Protein YdhQ (ydhQ), Escherichia coli [P77552]

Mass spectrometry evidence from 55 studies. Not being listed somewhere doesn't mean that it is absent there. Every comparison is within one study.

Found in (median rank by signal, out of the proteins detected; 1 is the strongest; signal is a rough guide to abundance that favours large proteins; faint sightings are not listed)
* cultured cells (Escherichia coli with Escherichia virus T7): #620 of 2700 (1 study)
* cultured cells (Escherichia coli with Eggerthella lenta): #660 of 1300 (1 study)
* cultured cells (Escherichia coli with Escherichia phage hildybeyeler): #900 of 2400 (1 study)
* cultured cells: #860 of 1900 (45 studies, middle half 650 to 1000)
* biofilm: #910 of 2100 (2 studies, 890 to 930)
* adhered cells: #620 of 950 (1 study)

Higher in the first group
* dnaKJ and lon deletion vs wild type, in Escherichia coli MG1655 cells grown in LB: 1.8-fold (n=2)
* exponential phase vs lag phase, in Escherichia coli K-12 DH5α cells grown in M9LB medium: 1.3-fold (n=3)
* glucose plus casamino acids vs glucose only, strain LY177, in Escherichia coli cells grown in M9 minimal medium: 1.9-fold (n=3)

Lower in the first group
* periplasmic hGH production (Hbp signal peptide) vs empty vector, in Escherichia coli W3110 Δrha cells carrying a rhamnose-inducible expression vector, grown in LB: 1.6-fold (n=3)
* periplasmic hGH production (PhoA signal peptide) vs empty vector, in Escherichia coli W3110 Δrha cells carrying a rhamnose-inducible expression vector, grown in LB: quantified only in empty vector (n=3)
* carbon starvation (4 h in M9 salts without carbon) vs exponential growth in LB, in Escherichia coli K-12 cultures grown in LB: 2.6-fold (n=2)
* nitroxoline-resistant mutant M7 vs wild type, in Escherichia coli ATCC 25922 grown to early stationary phase in Mueller-Hinton broth: 1.5-fold (n=4)
* tolC ybjP double deletion vs wild type, stationary phase, in Escherichia coli BW25113 cells grown in Mueller Hinton broth, stationary phase: 2.1-fold (n=3)
* Resc4 expression vs natural metC expression, in soluble fraction of E. coli delta metC cells grown in minimal medium to stationary phase: 1.9-fold (n=3)

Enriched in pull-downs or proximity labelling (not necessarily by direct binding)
* RpoB-SPA pull-down vs untagged K12 mock pull-down, in anti-FLAG pull-downs from Escherichia coli K12 lysate with TEV elution: 5.6-fold (n=3, technical repeats)
* probe A-PM-P2 50 µM vs DMSO, in probe-labelled Escherichia coli K-12 cells, avidin pull-down: quantified only in probe 50 µM (n=4)
* Resc4 pull-down vs column without bait, in soluble lysate of Escherichia coli on Ni-NTA columns: quantified only in Resc4 bait (n=2)

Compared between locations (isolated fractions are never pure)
* Tris/Triton X-100-soluble fraction vs Tris-soluble fraction, in Escherichia coli K-12 MG1655 cells grown in LB to early stationary phase: 1.6-fold higher (n=3)
* Tris/SDS-soluble fraction vs Tris-soluble fraction, in Escherichia coli K-12 MG1655 cells grown in LB to early stationary phase: 1.7-fold higher (n=3)